## CTHT_0027760 (Ankyrin-repeat containing protein), Chaetomium thermophilum

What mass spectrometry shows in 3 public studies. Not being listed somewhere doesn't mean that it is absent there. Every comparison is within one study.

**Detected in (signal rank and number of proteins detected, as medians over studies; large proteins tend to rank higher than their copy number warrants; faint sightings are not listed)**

cultured cells	#1000 of 5000 (1 study)
mycelium	#1300 of 3700 (1 study)

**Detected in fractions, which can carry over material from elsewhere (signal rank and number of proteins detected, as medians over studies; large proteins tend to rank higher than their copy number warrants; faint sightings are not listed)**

cultured cells, high-molecular-weight SEC fractions	#800 of 3000 (1 study)